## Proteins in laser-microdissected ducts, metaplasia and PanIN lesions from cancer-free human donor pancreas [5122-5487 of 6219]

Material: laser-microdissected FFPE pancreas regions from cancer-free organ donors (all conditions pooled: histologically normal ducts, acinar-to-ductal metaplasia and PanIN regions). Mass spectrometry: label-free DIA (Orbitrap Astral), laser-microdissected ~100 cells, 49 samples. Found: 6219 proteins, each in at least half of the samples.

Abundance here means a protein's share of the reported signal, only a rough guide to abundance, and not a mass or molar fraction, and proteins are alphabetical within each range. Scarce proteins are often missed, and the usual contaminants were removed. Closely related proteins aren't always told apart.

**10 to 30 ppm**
Alpha-1B-glycoprotein (A1BG); Lysosomal cobalamin transporter ABCD4 (ABCD4); ATP-binding cassette sub-family F member 2 (ABCF2); Activator of basal transcription 1 (ABT1); Acyl-CoA synthetase short-chain family member 3, mitochondrial (ACSS3); Actin-related protein 3B (ACTR3B); N-acyl-aromatic-L-amino acid amidohydrolase (carboxylate-forming) (ACY3); Acireductone dioxygenase (ADI1); Adipocyte enhancer-binding protein 1 (AEBP1); AFG1-like ATPase (AFG1L); A-kinase anchor protein 10, mitochondrial (AKAP10); A-kinase anchor protein 7 isoform gamma (AKAP7); Mitochondrial 10-formyltetrahydrofolate dehydrogenase (ALDH1L2); Dol-P-Glc:Glc(2)Man(9)GlcNAc(2)-PP-Dol alpha-1,2-glucosyltransferase (ALG10B); Alpha-ketoglutarate-dependent dioxygenase alkB homolog 4 (ALKBH4); Anaphase-promoting complex subunit 1 (ANAPC1); Anaphase-promoting complex subunit 2 (ANAPC2); Ankyrin-1 (ANK1).
Ankyrin repeat and MYND domain-containing protein 2 (ANKMY2); tRNA endonuclease ANKZF1 (ANKZF1); Rho GTPase-activating protein 44 (ARHGAP44); Rho GTPase-activating protein 8 (ARHGAP8); Splicing regulator ARVCF (ARVCF); Arginyl-tRNA--protein transferase 1 (ATE1); Autophagy-related protein 2 homolog A (ATG2A); Autophagy-related protein 2 homolog B (ATG2B); V-type proton ATPase 116 kDa subunit a 2 (ATP6V0A2); Phospholipid-transporting ATPase IA (ATP8A1); Serine/threonine-protein kinase ATR (ATR); Ataxin-2 (ATXN2); Ataxin-3 (ATXN3); Beta-1,3-galactosyltransferase 6 (B3GALT6); N-acetyllactosaminide beta-1,3-N-acetylglucosaminyltransferase 3 (B3GNT3); BBSome complex member BBS2 (BBS2); BEN domain-containing protein 3 (BEND3); Bridge-like lipid transfer protein family member 2 (BLTP2).
BMP-2-inducible protein kinase (BMP2K); BolA-like protein 3 (BOLA3); Breast cancer metastasis-suppressor 1 (BRMS1); C1GALT1-specific chaperone 1 (C1GALT1C1); Complement C1q subcomponent subunit C (C1QC); Complement C1s subcomponent (C1S); UPF0462 protein C4orf33 (C4orf33); UPF0415 protein C7orf25 (C7orf25); Splicing factor Cactin (CACTIN); Calcium-binding and coiled-coil domain-containing protein 1 (CALCOCO1); Caspase recruitment domain-containing protein 10 (CARD10); Zinc finger protein castor homolog 1 (CASZ1); Protein Daple (CCDC88C); Coiled-coil domain-containing protein 97 (CCDC97); Cyclin-H (CCNH); Cdc42 effector protein 5 (CDC42EP5); Threonylcarbamoyladenosine tRNA methylthiotransferase (CDKAL1); CDKN2AIP N-terminal-like protein (CDKN2AIPNL).
Cadherin EGF LAG seven-pass G-type receptor 1 (CELSR1); Centrosomal protein of 170 kDa (CEP170); Centrosome-associated protein CEP250 (CEP250); Centrosomal protein of 57 kDa (CEP57); Cingulin-like protein 1 (CGNL1); Small ribosomal subunit protein mS37 (CHCHD1); Chromodomain-helicase-DNA-binding protein 8 (CHD8); Cip1-interacting zinc finger protein (CIZ1); Chloride intracellular channel protein 3 (CLIC3); Bis(monoacylglycero)phosphate synthase CLN5 (CLN5); Calsyntenin-1 (CLSTN1); CCR4-NOT transcription complex subunit 4 (CNOT4); CCR4-NOT transcription complex subunit 6-like (CNOT6L); CCR4-NOT transcription complex subunit 7 (CNOT7); Collagen alpha-1(XIII) chain (COL13A1); Collagen alpha-2(V) chain (COL5A2); Coenzyme Q-binding protein COQ10 homolog B, mitochondrial (COQ10B); Cartilage-associated protein (CRTAP).
CREB-regulated transcription coactivator 3 (CRTC3); Cullin-7 (CUL7); Spliceosome-associated protein CWC27 homolog (CWC27); CXXC-type zinc finger protein 5 (CXXC5); Cytochrome b-245 chaperone 1 (CYBC1); Disabled homolog 2 (DAB2); DDB1- and CUL4-associated factor 11 (DCAF11); DDB1- and CUL4-associated factor 5 (DCAF5); DDB1- and CUL4-associated factor 6 (DCAF6); Dynactin subunit 5 (DCTN5); Probable ATP-dependent RNA helicase DDX28 (DDX28); DENN domain-containing protein 1A (DENND1A); DENN domain-containing protein 2B (DENND2B); Microprocessor complex subunit DGCR8 (DGCR8); ATP-dependent RNA helicase DHX33 (DHX33); Dematin (DMTN); DnaJ homolog subfamily B member 4 (DNAJB4); Dynamin-1 (DNM1).
Deoxynucleotidyltransferase terminal-interacting protein 1 (DNTTIP1); Protein DPCD (DPCD); 2-(3-amino-3-carboxypropyl)histidine synthase subunit 1 (DPH1); Dipeptidyl peptidase 8 (DPP8); Dysbindin (DTNBP1); Segment polarity protein dishevelled homolog DVL-3 (DVL3); Dual specificity tyrosine-phosphorylation-regulated kinase 1A (DYRK1A); Transcription factor E2F2 (E2F2); Evolutionarily conserved signaling intermediate in Toll pathway, mitochondrial (ECSIT); EH domain-binding protein 1 (EHBP1); eIF-2-alpha kinase GCN2 (EIF2AK4); Eukaryotic translation initiation factor 4E transporter (EIF4ENIF1); Elongin-C (ELOC); Echinoderm microtubule-associated protein-like 1 (EML1); Ectopic P granules protein 5 homolog (EPG5); Splicing factor ESS-2 homolog (ESS2); Ethanolamine kinase 1 (ETNK1); Fas apoptotic inhibitory molecule 1 (FAIM).
Constitutive coactivator of PPAR-gamma-like protein 2 (FAM120C); Soluble lamin-associated protein of 75 kDa (FAM169A); Protein FAM8A1 (FAM8A1); Tumor necrosis factor receptor superfamily member 6 (FAS); FAST kinase domain-containing protein 5, mitochondrial (FASTKD5); F-box/LRR-repeat protein 20 (FBXL20); IgG receptor FcRn large subunit p51 (FCGRT); Fer-1-like protein 6 (FER1L6); Ferry endosomal RAB5 effector complex subunit 3 (FERRY3); Tyrosine-protein kinase Fes/Fps (FES); FGFR1 oncogene partner 2 (FGFR1OP2); FHF complex subunit HOOK-interacting protein 1A (FHIP1A); Leucine-rich repeat transmembrane protein FLRT3 (FLRT3); Fibronectin type III domain-containing protein 3B (FNDC3B); Fos-related antigen 2 (FOSL2); Forkhead box protein P4 (FOXP4); FAD-dependent oxidoreductase domain-containing protein 1 (FOXRED1); Beta-1,3-galactosyl-O-glycosyl-glycoprotein beta-1,6-N-acetylglucosaminyltransferase (GCNT1).
Ganglioside-induced differentiation-associated protein 2 (GDAP2); Gem-associated protein 4 (GEMIN4); Glial fibrillary acidic protein (GFAP); FAD-linked sulfhydryl oxidase ALR (GFER); Glutathione hydrolase 6 (GGT6); Glutathione hydrolase light chain 1 (GGTLC1); mRNA export factor GLE1 (GLE1); Glycosyltransferase 8 domain-containing protein 1 (GLT8D1); Guanine nucleotide-binding protein G(I)/G(S)/G(O) subunit gamma-7 (GNG7); Glucoside xylosyltransferase 1 (GXYLT1); Histone deacetylase 7 (HDAC7); Protein-cysteine N-palmitoyltransferase HHAT (HHAT); HIRA-interacting protein 3 (HIRIP3); Abasic site processing protein HMCES (HMCES); BLOC-2 complex member HPS6 (HPS6); Iron-sulfur cluster co-chaperone protein HscB (HSCB); Interferon-induced protein with tetratricopeptide repeats 2 (IFIT2); Inhibitor of nuclear factor kappa-B kinase-interacting protein (IKBIP).
Protein ILRUN (ILRUN); Inositol polyphosphate-5-phosphatase A (INPP5A); Integrator complex subunit 12 (INTS12); Iron-responsive element-binding protein 2 (IREB2); Insulin receptor substrate 2 (IRS2); Bifunctional arginine demethylase and lysyl-hydroxylase JMJD6 (JMJD6); ATP-sensitive inward rectifier potassium channel 15 (KCNJ15); Intermediate conductance calcium-activated potassium channel protein 4 (KCNN4); Bifunctional peptidase and arginyl-hydroxylase JMJD5 (KDM8); Uncharacterized protein KIAA0513 (KIAA0513); Kinesin-like protein KIF12 (KIF12); Kinesin-like protein KIF3A (KIF3A); Histone-lysine N-methyltransferase 2A (KMT2A); La-related protein 4 (LARP4); Lymphocyte cytosolic protein 2 (LCP2); Leukocyte receptor cluster member 1 (LENG1); Leukocyte receptor cluster member 8 (LENG8); Lysosomal acid lipase/cholesteryl ester hydrolase (LIPA).
Serine/threonine-protein kinase LMTK2 (LMTK2); Lon protease homolog 2, peroxisomal (LONP2); LYR motif-containing protein 2 (LYRM2); Membrane-associated guanylate kinase, WW and PDZ domain-containing protein 3 (MAGI3); PDZ domain-containing protein MAGIX (MAGIX); Alpha-mannosidase 2x (MAN2A2); Mitogen-activated protein kinase kinase kinase 4 (MAP3K4); Mitogen-activated protein kinase kinase kinase kinase 4 (MAP4K4); Methionine--tRNA ligase, mitochondrial (MARS2); MAP3K12-binding inhibitory protein 1 (MBIP); Malonyl-CoA-acyl carrier protein transacylase, mitochondrial (MCAT); Germinal-center associated nuclear protein (MCM3AP); DNA replication licensing factor MCM6 (MCM6); Microspherule protein 1 (MCRS1); Mediator of RNA polymerase II transcription subunit 12 (MED12); Mediator of RNA polymerase II transcription subunit 14 (MED14); RNA N(6)-adenosine-methyltransferase METTL16 (METTL16); Alpha-1,3-mannosyl-glycoprotein 4-beta-N-acetylglucosaminyltransferase B (MGAT4B).
[F-actin]-monooxygenase MICAL3 (MICAL3); MOB-like protein phocein (MOB4); Molybdopterin synthase catalytic subunit (MOCS2); Mitochondrial pyruvate carrier 2 (MPC2); M-phase phosphoprotein 8 (MPHOSPH8); Myocardin-related transcription factor B (MRTFB); Protein misato homolog 1 (MSTO1); Methionyl-tRNA formyltransferase, mitochondrial (MTFMT); Methylenetetrahydrofolate reductase (NADPH) (MTHFR); Methenyltetrahydrofolate synthase domain-containing protein (MTHFSD); Myotubularin-related protein 9 (MTMR9); Peptide chain release factor 1, mitochondrial (MTRF1); Myosin light chain kinase, smooth muscle (MYLK); Unconventional myosin-XIX (MYO19); Unconventional myosin-IXb (MYO9B); Condensin-2 complex subunit D3 (NCAPD3); Nuclear receptor coactivator 6 (NCOA6); Nucleoporin NDC1 (NDC1).
NADH dehydrogenase (ubiquinone) complex I, assembly factor 6 (NDUFAF6); Protein arginine methyltransferase NDUFAF7, mitochondrial (NDUFAF7); Nectin-1 (NECTIN1); Protein NEDD1 (NEDD1); Nuclear factor 1 X-type (NFIX); NF-kappa-B inhibitor epsilon (NFKBIE); Nuclear factor related to kappa-B-binding protein (NFRKB); NK-tumor recognition protein (NKTR); Nucleoside diphosphate kinase 6 (NME6); Nucleolar protein 10 (NOL10); Kinetochore-associated protein NSL1 homolog (NSL1); 8-oxo-dGDP phosphatase NUDT18 (NUDT18); Nucleoredoxin (NXN); 2'-5'-oligoadenylate synthase 1 (OAS1); Origin recognition complex subunit 3 (ORC3); Origin recognition complex subunit 5 (ORC5); Oxysterol-binding protein-related protein 5 (OSBPL5); OTU domain-containing protein 6A (OTUD6A).
OTU domain-containing protein 7B (OTUD7B); Prolyl 4-hydroxylase subunit alpha-2 (P4HA2); Phosphofurin acidic cluster sorting protein 2 (PACS2); Platelet-activating factor acetylhydrolase 2, cytoplasmic (PAFAH2); Protein PALS1 (PALS1); Pantothenate kinase 2, mitochondrial (PANK2); Partitioning defective 3 homolog B (PARD3B); Poly(ADP-ribose) glycohydrolase (PARG); PCI domain-containing protein 2 (PCID2); Protein-L-isoaspartate O-methyltransferase domain-containing protein 1 (PCMTD1); Phosducin-like protein (PDCL); cGMP-inhibited 3',5'-cyclic phosphodiesterase 3A (PDE3A); High affinity cAMP-specific and IBMX-insensitive 3',5'-cyclic phosphodiesterase 8A (PDE8A); PDZ and LIM domain protein 3 (PDLIM3); All trans-polyprenyl-diphosphate synthase PDSS2 (PDSS2); PDZK1-interacting protein 1 (PDZK1IP1); Phosphatase and actin regulator 4 (PHACTR4); PHD finger protein 1 (PHF1).
PHD finger protein 10 (PHF10); Phosphatidylinositol 4-kinase beta (PI4KB); E3 SUMO-protein ligase PIAS1 (PIAS1); GPI alpha-1,2-mannosyltransferase 3 (PIGB); GPI ethanolamine phosphate transferase 2, catalytic subunit (PIGG); Phosphatidylinositol N-acetylglucosaminyltransferase subunit Q (PIGQ); Phosphatidylserine decarboxylase proenzyme, mitochondrial (PISD); Phosphatidylinositol transfer protein alpha isoform (PITPNA); 1-phosphatidylinositol 4,5-bisphosphate phosphodiesterase beta-4 (PLCB4); Calcium-independent phospholipase A2-gamma (PNPLA8); Podocan (PODN); DNA-directed RNA polymerase I subunit RPA49 (POLR1E); DNA-directed RNA polymerase I subunit RPA43 (POLR1F); DNA-directed RNA polymerase I subunit RPA34 (POLR1G); DNA-directed RNA polymerase II subunit GRINL1A (POLR2M); DNA-directed RNA polymerase III subunit RPC2 (POLR3B); Phostensin (PPP1R18); Protein phosphatase 1 regulatory subunit 3D (PPP1R3D).
Neurabin-1 (PPP1R9A); Serine/threonine-protein phosphatase 4 regulatory subunit 3B (PPP4R3B); 5'-AMP-activated protein kinase catalytic subunit alpha-2 (PRKAA2); Serine/threonine-protein kinase D2 (PRKD2); Prominin-1 (PROM1); Presenilin-1 (PSEN1); Protein prenyltransferase alpha subunit repeat-containing protein 1 (PTAR1); Protein tyrosine phosphatase type IVA 1 (PTP4A1); Phosphatidylglycerophosphatase and protein-tyrosine phosphatase 1 (PTPMT1); Receptor-type tyrosine-protein phosphatase C (PTPRC); Ras-related protein Rab-23 (RAB23); Retinoic acid-induced protein 1 (RAI1); Ran-binding protein 10 (RANBP10); Ras association domain-containing protein 7 (RASSF7); Ribokinase (RBKS); RNA-binding protein 4B (RBM4B); Receptor expression-enhancing protein 3 (REEP3); Proto-oncogene c-Rel (REL).
Replication factor C subunit 1 (RFC1); DNA-binding protein RFX5 (RFX5); Regulator of G-protein signaling 3 (RGS3); Telomere-associated protein RIF1 (RIF1); E3 ubiquitin-protein ligase RNF123 (RNF123); mRNA-capping enzyme (RNGTT); Inactive tyrosine-protein kinase transmembrane receptor ROR1 (ROR1); Ribosome production factor 1 (RPF1); Ribosomal RNA-processing protein 7 homolog A (RRP7A); Arginine/serine-rich coiled-coil protein 2 (RSRC2); Retinoic acid receptor RXR-alpha (RXRA); RING1 and YY1-binding protein (RYBP); Myotubularin-related protein 13 (SBF2); Secernin-2 (SCRN2); Syndecan-4 (SDC4); Semaphorin-3B (SEMA3B); Serpin I2 (SERPINI2); Splicing factor, suppressor of white-apricot homolog (SFSWAP).
Sphingosine-1-phosphate phosphatase 1 (SGPP1); Nucleotide exchange factor SIL1 (SIL1); Monocarboxylate transporter 4 (SLC16A3); Solute carrier family 25 member 35 (SLC25A35); Solute carrier family 41 member 3 (SLC41A3); Choline transporter-like protein 4 (SLC44A4); Ribosome biogenesis protein SLX9 homolog (SLX9); Mothers against decapentaplegic homolog 4 (SMAD4); SWI/SNF-related matrix-associated actin-dependent regulator of chromatin subfamily A-like protein 1 (SMARCAL1); Structural maintenance of chromosomes protein 5 (SMC5); Nonsense-mediated mRNA decay factor SMG8 (SMG8); Sphingomyelin phosphodiesterase (SMPD1); Smoothelin (SMTN); Single-strand selective monofunctional uracil DNA glycosylase (SMUG1); Smad nuclear-interacting protein 1 (SNIP1); Sorting nexin-8 (SNX8); Sperm-associated antigen 7 (SPAG7); Mitochondria-eating protein (SPATA18).
Serum response factor-binding protein 1 (SRFBP1); SLIT-ROBO Rho GTPase-activating protein 2 (SRGAP2); Sushi repeat-containing protein SRPX (SRPX); StAR-related lipid transfer protein 9 (STARD9); Double-stranded RNA-binding protein Staufen homolog 2 (STAU2); Syntaxin-3 (STX3); Formylglycine-generating enzyme (SUMF1); Small VCP/p97-interacting protein (SVIP); Transcriptional adapter 3 (TADA3); Transcription initiation factor TFIID subunit 10 (TAF10); Transcription initiation factor TFIID subunit 7 (TAF7); TBC1 domain family member 8 (TBC1D8); T-complex protein 11-like protein 1 (TCP11L1); Tudor domain-containing protein 3 (TDRD3); Protein TEX261 (TEX261); Translation machinery-associated protein 16 (TMA16); Transmembrane and coiled-coil domain-containing protein 3 (TMCO3); Transmembrane protein 168 (TMEM168).
Tenascin (TNC); Tripartite motif-containing protein 16 (TRIM16); E3 ubiquitin-protein ligase TRIM38 (TRIM38); Triple functional domain protein (TRIO); U5 small nuclear ribonucleoprotein TSSC4 (TSSC4); Tetratricopeptide repeat protein 13 (TTC13); Tetratricopeptide repeat protein 22 (TTC22); Tetratricopeptide repeat protein 39B (TTC39B); Gamma-tubulin complex component 4 (TUBGCP4); Gamma-tubulin complex component 6 (TUBGCP6); Thioredoxin domain-containing protein 9 (TXNDC9); Ubiquitin-associated protein 1 (UBAP1); Ubiquitin-associated protein 2 (UBAP2); UDP-glucuronosyltransferase 2B7 (UGT2B7); 2-hydroxyacylsphingosine 1-beta-galactosyltransferase (UGT8); Protein unc-13 homolog D (UNC13D); Protein unc-93 homolog B1 (UNC93B1); RING finger protein unkempt homolog (UNK).
Regulator of nonsense transcripts 3B (UPF3B); Ubiquinol-cytochrome c reductase complex assembly factor 1 (UQCC1); Ubiquitin carboxyl-terminal hydrolase 34 (USP34); Probable U3 small nucleolar RNA-associated protein 11 (UTP11); Protein UXT (UXT); Vesicle-associated membrane protein 7 (VAMP7); Intermembrane lipid transfer protein VPS13D (VPS13D); Serine/threonine-protein kinase VRK2 (VRK2); WASH complex subunit 3 (WASHC3); GATOR2 complex protein WDR24 (WDR24); WD repeat domain phosphoinositide-interacting protein 4 (WDR45); GATOR2 complex protein WDR59 (WDR59); tRNA (34-2'-O)-methyltransferase regulator WDR6 (WDR6); WD repeat-containing protein 7 (WDR7); Wee1-like protein kinase (WEE1); Protein YIPF5 (YIPF5); Splicing factor YJU2 (YJU2); ATP-dependent zinc metalloprotease YME1L1 (YME1L1).
E3 SUMO-protein ligase ZBED1 (ZBED1); Protein zer-1 homolog (ZER1); Zinc finger protein ZFPM1 (ZFPM1); Zinc finger protein 579 (ZNF579); Zinc finger protein 609 (ZNF609); Zinc finger protein 618 (ZNF618).